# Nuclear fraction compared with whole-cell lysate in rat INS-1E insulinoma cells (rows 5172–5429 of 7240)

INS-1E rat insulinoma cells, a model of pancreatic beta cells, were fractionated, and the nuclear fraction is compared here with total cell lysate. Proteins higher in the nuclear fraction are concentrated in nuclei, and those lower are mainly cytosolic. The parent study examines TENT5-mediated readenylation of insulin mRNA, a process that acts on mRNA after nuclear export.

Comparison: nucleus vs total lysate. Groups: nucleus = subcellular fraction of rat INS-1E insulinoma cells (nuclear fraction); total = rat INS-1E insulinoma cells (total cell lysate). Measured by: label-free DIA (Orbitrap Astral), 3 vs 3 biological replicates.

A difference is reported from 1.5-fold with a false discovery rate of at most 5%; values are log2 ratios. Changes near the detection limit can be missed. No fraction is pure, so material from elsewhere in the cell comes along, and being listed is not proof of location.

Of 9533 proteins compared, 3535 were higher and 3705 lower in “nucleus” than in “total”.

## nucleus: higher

| symbol | accession | description | log2 ratio | consistent replicates |
| --- | --- | --- | --- | --- |
| Cox7a2 | P35171 | Cytochrome c oxidase subunit 7A2, mitochondrial | +1.3 | 3/3 |
| Mepce | G3V656 | RNA methyltransferase | +1.3 | 3/3 |
| Thbs3 | A0A0G2JZH3 | Thrombospondin 3 | +1.3 | 3/3 |
| Zbtb18 | Q9JKY3 | Zinc finger and BTB domain-containing protein 18 | +1.3 | 3/3 |
| Card10 | D4A425 | Caspase recruitment domain family, member 10 | +1.3 | 3/3 |
| Creb1 | P15337 | Cyclic AMP-responsive element-binding protein 1 | +1.3 | 3/3 |
| Gprin1 | A0A8I6AJM0 | G protein-regulated inducer of neurite outgrowth 1 | +1.3 | 3/3 |
| Zc3hav1 | F7F0B1 | Zinc finger CCCH-type antiviral protein 1 | +1.3 | 3/3 |
| Sf3b6 | A0A8I6AFT8 | Splicing factor 3B subunit 6 | +1.3 | 3/3 |
| Mfge8 | P70490 | Lactadherin | +1.3 | 3/3 |
| Tgfb2 | Q07257 | Transforming growth factor beta-2 proprotein | +1.3 | 3/3 |
| Tpgs2 | Q6AXS8 | Tubulin polyglutamylase complex subunit 2 | +1.3 | 3/3 |
| Tmem121b | M0R697 | Transmembrane protein 121B | +1.3 | 3/3 |
| Tmem126b | B2RZD2 | Complex I assembly factor TMEM126B, mitochondrial | +1.3 | 3/3 |
| Snu13 | P55770 | NHP2-like protein 1 | +1.3 | 3/3 |
| Wdr20 | A0A8I6A891 | WD repeat domain 20 | +1.3 | 3/3 |
| Faap100 | A0A8I5ZNL4 | FA core complex associated protein 100 | +1.3 | 3/3 |
| Rpl7 | A0ABK0L1D0 | Large ribosomal subunit protein uL30 | +1.3 | 3/3 |
| Rps9 | P29314 | Small ribosomal subunit protein uS4 | +1.3 | 3/3 |
| Tma16 | A0ABK0L7W5 | Translation machinery-associated protein 16 | +1.3 | 3/3 |
| Fancf | F1M0R6 | FA complementation group F | +1.3 | 3/3 |
| Amigo2 | A0A0G2JSI9 | Amphoterin-induced protein 2 | +1.3 | 3/3 |
| B9d1 | P0C5J2 | B9 domain-containing protein 1 | +1.3 | 3/3 |
| Trpm4 | Q9ESQ5 | Transient receptor potential cation channel subfamily M member 4 | +1.3 | 3/3 |
| Ckap2 | A0ABK0M2A0 | Cytoskeleton associated protein 2 | +1.3 | 3/3 |
| H1-1 | D4A3K5 | Histone H1.1 | +1.3 | 3/3 |
| Ubn2 | D4A666 | Ubinuclein-2 | +1.3 | 3/3 |
| Polrmt | A0A8I5Y8F7 | DNA-directed RNA polymerase | +1.3 | 3/3 |
| Sytl4 | A0A8I5ZMC6 | Synaptotagmin-like protein 4 | +1.3 | 3/3 |
| Pdzrn4 | D3ZNV5 | PDZ domain containing RING finger 4 | +1.3 | 3/3 |
| Resf1 | A0ABK0LW17 | Retroelement silencing factor 1 | +1.3 | 3/3 |
| Rusc2 | A0A8I5ZY69 | RUN and SH3 domain containing 2 | +1.3 | 3/3 |
| Cltb | P08082 | Clathrin light chain B | +1.3 | 3/3 |
| Rab40b | A0ABK0M0T4 | small monomeric GTPase | +1.3 | 3/3 |
| Rgs12 | D4AB55 | Regulator of G-protein signaling 12 | +1.3 | 3/3 |
| Ptbp1 | Q00438 | Polypyrimidine tract-binding protein 1 | +1.3 | 3/3 |
| LOC134486765 | A0A8I6AM73 | TRPM8 channel associated factor 2C | +1.3 | 3/3 |
| Usp49 | A0ABK0L6U3 | Ubiquitin carboxyl-terminal hydrolase | +1.3 | 3/3 |
| Znf48 | A0ABK0LDS8 | Zinc finger protein 48 | +1.3 | 3/3 |
| Kansl3 | Q3KR73 | KAT8 regulatory NSL complex subunit 3 | +1.3 | 3/3 |
| Mis12 | Q7TQ72 | Protein MIS12 homolog | +1.3 | 3/3 |
| Rpl15 | P61314 | Large ribosomal subunit protein eL15 | +1.3 | 3/3 |
| Spa17 | A6KRK5 | Sperm surface protein Sp17 | +1.3 | 3/3 |
| C2h1orf52 | A0A8I6AL75 | Similar to human chromosome 1 open reading frame 52 | +1.3 | 3/3 |
| Gtpbp2 | D4ABV1 | GTP binding protein 2 | +1.3 | 3/3 |
| Rps4x | P62703 | Small ribosomal subunit protein eS4 | +1.3 | 3/3 |
| Fhl2 | O35115 | Four and a half LIM domains protein 2 | +1.3 | 3/3 |
| Sfi1 | D3ZTG6 | SFI1 centrin binding protein | +1.3 | 3/3 |
| Car10 | M0R8A5 | Carbonic anhydrase-related protein 10 | +1.3 | 3/3 |
| Tmem126a | Q5HZA9 | Transmembrane protein 126A | +1.3 | 3/3 |
| Tysnd1 | B1H261 | Peroxisomal leader peptide-processing protease | +1.3 | 3/3 |
| Cep295 | A0A0G2K417 | Centrosomal protein 295 | +1.3 | 3/3 |
| Gnb4 | O35353 | Guanine nucleotide-binding protein subunit beta-4 | +1.3 | 3/3 |
| Pinx1 | A4L691 | PIN2/TERF1-interacting telomerase inhibitor 1 | +1.3 | 3/3 |
| Rere | Q62901 | Arginine-glutamic acid dipeptide repeats protein | +1.3 | 3/3 |
| Tanc2 | A0A0G2K9J0 | Tetratricopeptide repeat, ankyrin repeat and coiled-coil containing 2 | +1.3 | 3/3 |
| Lamtor4 | A0A8I5Y7H3 | Ragulator complex protein LAMTOR4 | +1.3 | 3/3 |
| Mark1 | O08678 | Serine/threonine-protein kinase MARK1 | +1.3 | 3/3 |
| Plekhh3 | A0A8L2QGA8 | Pleckstrin homology domain-containing family H member 3 | +1.3 | 3/3 |
| Slc25a2 | A0A8I6G8E8 | Transcription initiation factor TFIID subunit 7 | +1.3 | 3/3 |
| Zfp821 | A0A8I6AJR5 | Zinc finger protein 821 | +1.3 | 3/3 |
| Thap12 | A0A0G2K8V6 | THAP domain containing 12 | +1.3 | 3/3 |
| Znf574 | Q504L7 | Zinc finger protein 574 | +1.3 | 3/3 |
| C5h1orf174 | G3V981 | Similar to human chromosome 1 open reading frame 174 | +1.3 | 3/3 |
| Nfx1 | D4AE50 | Transcriptional repressor NF-X1 | +1.3 | 3/3 |
| Ppp1r10 | O55000 | Serine/threonine-protein phosphatase 1 regulatory subunit 10 | +1.3 | 3/3 |
| Atp2b3 | A0ABK0LBT7 | Calcium-transporting ATPase | +1.3 | 3/3 |
| Fam20c | B1WBN7 | FAM20C | +1.3 | 3/3 |
| Pip4p1 | Q5PPM8 | Type 1 phosphatidylinositol 4,5-bisphosphate 4-phosphatase | +1.3 | 3/3 |
| Tefm | Q4KM51 | Transcription elongation factor, mitochondrial | +1.3 | 3/3 |
| Sf3b4 | Q6AYL5 | Splicing factor 3B subunit 4 | +1.3 | 3/3 |
| Gramd1b | A0A8I6AJ93 | GRAM domain containing 1B | +1.3 | 3/3 |
| Extl2 | F7F8T0 | Exostosin-like 2 | +1.3 | 3/3 |
| Lrch4 | E9PSW6 | Leucine rich repeats and calponin homology domain containing 4 | +1.3 | 3/3 |
| Cilp2 | D3ZE05 | Cartilage intermediate layer protein 2 | +1.3 | 3/3 |
| Nsrp1 | Q4FZU3 | Nuclear speckle splicing regulatory protein 1 | +1.3 | 3/3 |
| Gtf2h3 | Q561R7 | General transcription factor IIH subunit 3 | +1.3 | 3/3 |
| Vcp | P46462 | Transitional endoplasmic reticulum ATPase | +1.3 | 3/3 |
| Magi2 | A0A8I6AQ06 | Membrane associated guanylate kinase, WW and PDZ domain containing 2 | +1.3 | 3/3 |
| Trim5 | Q6AYT1 | Tripartite motif-containing 5 | +1.3 | 3/3 |
| Slc25a1 | P32089 | Tricarboxylate transport protein, mitochondrial | +1.3 | 3/3 |
| Jun | P17325 | Transcription factor Jun | +1.3 | 3/3 |
| Ssbp2 | A0ABK0LP81 | Single-stranded DNA binding protein 2 | +1.3 | 3/3 |
| Prkar1a | A0A8I6A621 | cAMP-dependent protein kinase type I-alpha regulatory subunit | +1.3 | 3/3 |
| Osbpl8 | A0A8I6A2N1 | Oxysterol-binding protein | +1.3 | 3/3 |
| Csnk2a1 | P19139 | Casein kinase II subunit alpha | +1.3 | 3/3 |
| Prkar2b | P12369 | cAMP-dependent protein kinase type II-beta regulatory subunit | +1.3 | 3/3 |
| Snrpb2 | A0A8I6GAM2 | Small nuclear ribonucleoprotein polypeptide B2 | +1.3 | 3/3 |
| Ggta1 | Q3L7M0 | N-acetyllactosaminide alpha-1,3-galactosyltransferase | +1.3 | 3/3 |
| Kdm4b | A0A0G2JXG2 | [histone H3]-trimethyl-L-lysine(9) demethylase | +1.3 | 3/3 |
| Neo1 | A0A8I5Y1H5 | Neogenin | +1.3 | 3/3 |
| Atp1b2 | P13638 | Sodium/potassium-transporting ATPase subunit beta-2 | +1.3 | 3/3 |
| Nfia | A0A8I6AR84 | Nuclear factor 1 | +1.3 | 3/3 |
| Slc12a6 | G3V6N7 | Solute carrier family 12, member 6 | +1.3 | 3/3 |
| Zscan21 | Q6AXN8 | Zinc finger and SCAN domain containing 21 | +1.3 | 3/3 |
| Rpl13a | P35427 | Large ribosomal subunit protein uL13 | +1.3 | 3/3 |
| Axin2 | O70240 | Axin-2 | +1.3 | 3/3 |
| Polr2i | D4A531 | DNA-directed RNA polymerase subunit | +1.3 | 3/3 |
| Flrt2 | D3ZTV3 | Leucine-rich repeat transmembrane protein FLRT2 | +1.3 | 3/3 |
| Slc38a4 | Q9EQ25 | Sodium-coupled neutral amino acid transporter 4 | +1.3 | 3/3 |
| Homer3 | Q9Z2X5 | Homer protein homolog 3 | +1.3 | 3/3 |
| Ifi35 | A0A8I6ACU1 | Interferon-induced protein 35 | +1.3 | 3/3 |
| Rps3 | P62909 | Small ribosomal subunit protein uS3 | +1.3 | 3/3 |
| Arhgap24 | Q5U2Z7 | Rho GTPase-activating protein 24 | +1.3 | 3/3 |
| Arhgap17 | Q99N37 | Rho GTPase-activating protein 17 | +1.2 | 3/3 |
| Cldn7 | Q9Z1L1 | Claudin-7 | +1.2 | 3/3 |
| Ndufa7 | A9UMV9 | NADH dehydrogenase [ubiquinone] 1 alpha subcomplex subunit 7 | +1.2 | 3/3 |
| Top2b | A0A8I5Y7L4 | DNA topoisomerase 2 | +1.2 | 3/3 |
| Atf1 | F7FD47 | Activating transcription factor 1 | +1.2 | 3/3 |
| Cdc14b | A0ABK0LEH4 | Cell division cycle 14B | +1.2 | 3/3 |
| Pard6a | Q6B4M5 | Partitioning defective 6 homolog alpha | +1.2 | 3/3 |
| Dnajc13 | A0A8I6AX46 | DnaJ heat shock protein family (Hsp40) member C13 | +1.2 | 3/3 |
| Spred1 | A6HP93 | Sprouty-related protein with EVH-1 domain 1 | +1.2 | 3/3 |
| Itga5 | A0A0G2K1E2 | Integrin subunit alpha 5 | +1.2 | 3/3 |
| Golga3 | D3ZLD5 | Golgin A3 | +1.2 | 3/3 |
| Polr2c | Q5EB90 | DNA-directed RNA polymerase II subunit RPB3 | +1.2 | 3/3 |
| Atp6v1d | F7EUL0 | V-type proton ATPase subunit D | +1.2 | 3/3 |
| Wtip | F1LMC1 | WT1 interacting protein | +1.2 | 3/3 |
| Sap130 | A0ABK0MAF5 | Sin3A associated protein 130 | +1.2 | 3/3 |
| Slc52a2 | B5MEV3 | Solute carrier family 52, riboflavin transporter, member 2 | +1.2 | 3/3 |
| Sf3b2 | D3ZMS1 | Splicing factor 3b, subunit 2 | +1.2 | 3/3 |
| Abcb4 | Q08201 | Phosphatidylcholine translocator ABCB4 | +1.2 | 3/3 |
| Slc5a3 | A0A8I6GM79 | Sodium/myo-inositol cotransporter | +1.2 | 3/3 |
| Mtbp | D4AB60 | MDM2 binding protein | +1.2 | 3/3 |
| Yeats2 | A0A8I5ZPX3 | YEATS domain-containing protein 2 | +1.2 | 3/3 |
| Ercc1 | D3ZAQ9 | ERCC excision repair 1, endonuclease non-catalytic subunit | +1.2 | 3/3 |
| Ccdc181 | Q6AYN9 | Coiled-coil domain-containing protein 181 | +1.2 | 3/3 |
| Ss18l1 | Q91XJ0 | Calcium-responsive transcription coactivator | +1.2 | 3/3 |
| Pimreg | A0ABK0L7N6 | PICALM interacting mitotic regulator like 1 | +1.2 | 3/3 |

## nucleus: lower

| gene | accession | name | log2 ratio | consistent replicates |
| --- | --- | --- | --- | --- |
| Eef1b2 | A6IPG1 | Elongation factor 1-beta | -1.2 | 3/3 |
| Sptlc2 | Q3B7D2 | Serine palmitoyltransferase 2 | -1.2 | 3/3 |
| Atp13a1 | G3V7I3 | Endoplasmic reticulum transmembrane helix translocase | -1.2 | 3/3 |
| Gpr108 | Q6P6V6 | Protein GPR108 | -1.2 | 3/3 |
| Pex3 | Q9JJK4 | Peroxisomal biogenesis factor 3 | -1.2 | 3/3 |
| Sc5d | Q9EQS5 | Lathosterol oxidase | -1.2 | 3/3 |
| Acot13 | D3ZA93 | Acyl-CoA thioesterase 13 | -1.2 | 3/3 |
| Mbp | A0A8L2QCF0 | Myelin basic protein | -1.2 | 3/3 |
| Sdha | Q920L2 | Succinate dehydrogenase [ubiquinone] flavoprotein subunit, mitochondrial | -1.2 | 3/3 |
| Alg2 | G3V6U3 | Alpha-1,3/1,6-mannosyltransferase ALG2 | -1.2 | 3/3 |
| Pcbp4 | A0A8I5ZYH1 | Poly(rC) binding protein 4 | -1.2 | 3/3 |
| Naca | F7F1W2 | Nascent polypeptide associated complex subunit alpha | -1.2 | 3/3 |
| Ctsc | P80067 | Dipeptidyl peptidase 1 | -1.2 | 3/3 |
| Klhl11 | D3ZPJ1 | Kelch-like protein 11 | -1.2 | 3/3 |
| Plekhm1 | Q5PQS0 | Pleckstrin homology domain-containing family M member 1 | -1.2 | 3/3 |
| Polr3e | D3ZP45 | RNA polymerase III subunit E | -1.2 | 3/3 |
| Ctu2 | A0A0G2JUT8 | Cytoplasmic tRNA 2-thiolation protein 2 | -1.2 | 3/3 |
| Fuca2 | Q6AYS4 | Plasma alpha-L-fucosidase | -1.2 | 3/3 |
| Jtb | O88823 | Protein JTB | -1.2 | 2/2 |
| Ggcx | B5DEF3 | Vitamin K-dependent gamma-carboxylase | -1.2 | 3/3 |
| Clip1 | A0A8I5ZNR1 | CAP-GLY domain containing linker protein 1 | -1.2 | 3/3 |
| Fam91a1 | B2RYP3 | Fam91a1 protein | -1.2 | 3/3 |
| Abl2 | A0ABK0LAB0 | Tyrosine-protein kinase | -1.2 | 3/3 |
| Smcr8 | D3ZJR6 | SMCR8-C9orf72 complex subunit | -1.2 | 3/3 |
| Hpcal1 | P62749 | Hippocalcin-like protein 1 | -1.2 | 3/3 |
| Tgoln2 | A0A8I6AQW2 | Trans-golgi network protein 2 | -1.1 | 3/3 |
| Tmem205 | D3ZJZ0 | Transmembrane protein 205 | -1.1 | 3/3 |
| Acot9 | F7ETS0 | Acyl-CoA thioesterase 9 | -1.1 | 3/3 |
| Rictor | A0A8I5ZNG4 | RPTOR independent companion of MTOR, complex 2 | -1.1 | 3/3 |
| Fblim1 | A0ABK0LP70 | Filamin binding LIM protein 1 | -1.1 | 3/3 |
| Bbs5 | A6HM08 | Bardet-Biedl syndrome 5 protein homolog | -1.1 | 3/3 |
| Nceh1 | B2GV54 | Neutral cholesterol ester hydrolase 1 | -1.1 | 3/3 |
| Polr3b | A0ABK0L8N3 | DNA-directed RNA polymerase subunit beta | -1.1 | 3/3 |
| Rint1 | A0A8I5ZVY6 | RAD50-interacting protein 1 | -1.1 | 3/3 |
| Vkorc1l1 | A0ABK0LTA0 | vitamin-K-epoxide reductase (warfarin-sensitive) | -1.1 | 3/3 |
| Lrrc14 | A0A0G2JUP6 | Leucine-rich repeat-containing protein 14 | -1.1 | 3/3 |
| Gde1 | Q9JL55 | Glycerophosphodiester phosphodiesterase 1 | -1.1 | 3/3 |
| Gas7 | O55148 | Growth arrest-specific protein 7 | -1.1 | 2/2 |
| Traf3ip2 | F7ENK0 | Traf3 interacting protein 2 | -1.1 | 3/3 |
| Kank1 | A0A8I6AL84 | KN motif and ankyrin repeat domains 1 | -1.1 | 3/3 |
| P4htm | D3ZJG3 | Transmembrane prolyl 4-hydroxylase | -1.1 | 3/3 |
| Ube2i | P63281 | SUMO-conjugating enzyme UBC9 | -1.1 | 3/3 |
| Ube2j1 | A0A096MKH4 | Ubiquitin-conjugating enzyme E2, J1 | -1.1 | 3/3 |
| Cds1 | O35052 | Phosphatidate cytidylyltransferase 1 | -1.1 | 3/3 |
| ENSRNOG00000067512 | A0A8I6A644 | Nondiscriminating glutamyl-tRNA synthetase EARS2, mitochondrial | -1.1 | 3/3 |
| Dennd6a | A0ABK0L921 | DENN domain containing 6A | -1.1 | 3/3 |
| Sting1 | F1M391 | Stimulator of interferon genes protein | -1.1 | 3/3 |
| Irgm2 | A0ABK0LBB2 | Immunity-related GTPase family M member 2 | -1.1 | 3/3 |
| Bcl9 | A0A8I6GB32 | B-cell CLL/lymphoma 9 protein | -1.1 | 3/3 |
| Lratd2 | D3ZV96 | LRAT domain containing 2 | -1.1 | 3/3 |
| Dgat1 | A0A8I6GCT2 | O-acyltransferase | -1.1 | 3/3 |
| Cln5 | A0A0G2K6S0 | Bis(monoacylglycero)phosphate synthase CLN5 | -1.1 | 3/3 |
| Usp29 | D4AEI6 | Ubiquitin carboxyl-terminal hydrolase | -1.1 | 3/3 |
| Pmvk | Q5RK24 | Phosphomevalonate kinase | -1.1 | 2/2 |
| Smad3 | P84025 | Mothers against decapentaplegic homolog 3 | -1.1 | 2/2 |
| Pik3r4 | P0C0R5 | Phosphoinositide 3-kinase regulatory subunit 4 | -1.1 | 3/3 |
| Tbxas1 | P49430 | Thromboxane-A synthase | -1.1 | 2/2 |
| Ilvbl | A0ABK0L828 | 2-hydroxyacyl-CoA lyase 2 | -1.1 | 3/3 |
| Alg6 | Q3T1L5 | Dolichyl pyrophosphate Man9GlcNAc2 alpha-1,3-glucosyltransferase | -1.1 | 3/3 |
| Ncoa1 | A0A8I6GLM3 | Nuclear receptor coactivator | -1.1 | 3/3 |
| Drg1 | Q5I0F0 | Developmentally-regulated GTP-binding protein 1 | -1.1 | 3/3 |
| Plpp7 | Q5FVJ3 | Inactive phospholipid phosphatase 7 | -1.1 | 2/2 |
| Mtrf1l | Q4V7E5 | Peptide chain release factor 1-like, mitochondrial | -1.1 | 3/3 |
| Gcsh | Q5I0P2 | Glycine cleavage system H protein, mitochondrial | -1.1 | 3/3 |
| Slc39a11 | A0ABK0KW29 | Zinc transporter ZIP11 | -1.1 | 3/3 |
| Igfbp5 | P24594 | Insulin-like growth factor-binding protein 5 | -1.1 | 3/3 |
| Ankle2 | Q7TP65 | Ankyrin repeat and LEM domain-containing protein 2 | -1.1 | 3/3 |
| Sccpdh | Q6AY30 | Saccharopine dehydrogenase-like oxidoreductase | -1.1 | 3/3 |
| Ufsp2 | Q5XIB4 | Ufm1-specific protease 2 | -1.1 | 3/3 |
| Tacc1 | A0A0G2K9K2 | Transforming, acidic coiled-coil containing protein 1 | -1.1 | 3/3 |
| Ppox | D3ZVN7 | Amine oxidase | -1.1 | 3/3 |
| Ppp4r4 | A0A8I5ZPK8 | Serine/threonine-protein phosphatase 4 regulatory subunit 4 | -1.1 | 3/3 |
| Slc4a1ap | A0A8I6A1K0 | Solute carrier family 4 member 1 adaptor protein | -1.1 | 3/3 |
| Gpr180 | A0A096MKB1 | G protein-coupled receptor 180 | -1.1 | 3/3 |
| Ranbp9 | A0A8I5Y176 | RAN binding protein 9 | -1.1 | 3/3 |
| Cyth3 | A0ABK0LQI0 | Cytohesin 3 | -1.1 | 2/2 |
| Afg1l | Q32PX9 | AFG1-like ATPase | -1.1 | 3/3 |
| Srgap2 | D4A208 | SLIT-ROBO Rho GTPase-activating protein 2 | -1.1 | 3/3 |
| Arhgap8 | Q6AYD8 | Rho GTPase activating protein 8 | -1.1 | 3/3 |
| Kcnab3 | Q63494 | Voltage-gated potassium channel subunit beta-3 | -1.1 | 3/3 |
| Ap3b1 | A0ABK0LGV0 | AP-3 complex subunit beta | -1.1 | 3/3 |
| Pip4k2a | Q9R0I8 | Phosphatidylinositol 5-phosphate 4-kinase type-2 alpha | -1.1 | 3/3 |
| Reep3 | D4A0H1 | Receptor expression-enhancing protein | -1.1 | 3/3 |
| Tmem164 | D3ZFX1 | Transmembrane protein 164 | -1.1 | 3/3 |
| Scyl3 | D3ZK09 | SCY1 like pseudokinase 3 | -1.1 | 3/3 |
| Arf6 | P62332 | ADP-ribosylation factor 6 | -1.1 | 3/3 |
| Slc2a13 | Q921A2 | Proton myo-inositol cotransporter | -1.1 | 3/3 |
| Alg11 | D3ZCQ2 | GDP-Man:Man(3)GlcNAc(2)-PP-Dol alpha-1,2-mannosyltransferase | -1.1 | 3/3 |
| Dmac2l | Q5XIM4 | ATP synthase subunit s, mitochondrial | -1.1 | 3/3 |
| Dlat | P08461 | Dihydrolipoyllysine-residue acetyltransferase component of pyruvate dehydrogenase complex, mitochondrial | -1.1 | 3/3 |
| Vps35 | A0A8I6AI89 | Vacuolar protein sorting-associated protein 35 | -1.1 | 3/3 |
| Rab30 | Q5BK72 | RAB30, member RAS onco family | -1.1 | 3/3 |
| Adpgk | G3V784 | ADP-dependent glucokinase | -1.1 | 3/3 |
| Mrm2 | D3ZGI8 | rRNA methyltransferase 2, mitochondrial | -1.1 | 3/3 |
| Ttc39b | D3ZC96 | Tetratricopeptide repeat protein 39B | -1.1 | 3/3 |
| Maip1 | Q6AY04 | m-AAA protease-interacting protein 1, mitochondrial | -1.1 | 3/3 |
| Yars2 | Q5I0L3 | Tyrosine--tRNA ligase, mitochondrial | -1.1 | 3/3 |
| Pofut2 | D3ZUN5 | GDP-fucose protein O-fucosyltransferase 2 | -1.1 | 3/3 |
| Abcf1 | A0A8L2PZQ3 | ATP-binding cassette sub-family F member 1 | -1.1 | 3/3 |
| Resp18 | P47940 | Regulated endocrine-specific protein 18 | -1.1 | 3/3 |
| Hsd3b7 | A0ABK0L1L7 | Hydroxy-delta-5-steroid dehydrogenase, 3 beta- and steroid delta-isomerase 7 | -1.1 | 3/3 |
| Decr1 | Q64591 | 2,4-dienoyl-CoA reductase [(3E)-enoyl-CoA-producing], mitochondrial | -1.1 | 3/3 |
| Znf672 | Q642B2 | Zinc finger protein 672 | -1.1 | 3/3 |
| Ppt2 | O70489 | Lysosomal thioesterase PPT2 | -1.1 | 3/3 |
| Lmf2 | A1L1J9 | Lipase maturation factor 2 | -1.1 | 3/3 |
| Wdr11 | A0A8I6ACB1 | WD repeat domain 11 | -1.1 | 3/3 |
| Dnaaf10 | A0ABK0LJT3 | Dynein axonemal assembly factor 10 | -1.1 | 3/3 |
| Grpel1 | P97576 | GrpE protein homolog 1, mitochondrial | -1.1 | 3/3 |
| Selenos | Q8VHV8 | Selenoprotein S | -1.1 | 3/3 |
| C9h2orf69 | G3V7A7 | Similar to human chromosome 2 open reading frame 69 | -1.1 | 3/3 |
| Gpr137b | D3ZK26 | G protein-coupled receptor 137B | -1.1 | 2/2 |
| Ptgs1 | Q63921 | Prostaglandin G/H synthase 1 | -1.1 | 3/3 |
| Myl6 | Q64119 | Myosin light polypeptide 6 | -1.1 | 3/3 |
| Klc3 | Q68G30 | Kinesin light chain 3 | -1.1 | 3/3 |
| Me3 | A0A8I6AK15 | Malic enzyme | -1.1 | 3/3 |
| Slc2a8 | Q9JJZ1 | Solute carrier family 2, facilitated glucose transporter member 8 | -1.1 | 3/3 |
| Ganab | D3ZAN3 | Glucosidase II alpha subunit | -1.1 | 3/3 |
| Mtmr10 | A0A8I6APL0 | Myotubularin related protein 10 | -1.1 | 3/3 |
| Mrpl49 | A0A8I6AG94 | Large ribosomal subunit protein mL49 | -1.1 | 3/3 |
| Rab13 | P35286 | Ras-related protein Rab-13 | -1.1 | 3/3 |
| Jmjd6 | Q6AYK2 | Bifunctional arginine demethylase and lysyl-hydroxylase JMJD6 | -1.1 | 3/3 |
| Gpat4 | A0A8I5ZT34 | Glycerol-3-phosphate acyltransferase 4 | -1.1 | 3/3 |
| Rnaseh1 | Q5BK46 | Ribonuclease H1 | -1.1 | 3/3 |
| Mfsd9 | A0ABK0LLI0 | Major facilitator superfamily domain containing 9 | -1.1 | 2/2 |
| Itpkb | P42335 | Inositol-trisphosphate 3-kinase B | -1.1 | 3/3 |
| Ugt8 | Q09426 | 2-hydroxyacylsphingosine 1-beta-galactosyltransferase | -1.1 | 3/3 |
| Tlk2 | A0A8I5ZZQ4 | Tousled-like kinase 2 | -1.1 | 3/3 |
| Tapt1 | A0A8I6A632 | Transmembrane anterior posterior transformation 1 | -1.1 | 3/3 |
| Polk | A0A0G2K4L7 | DNA polymerase kappa | -1.1 | 3/3 |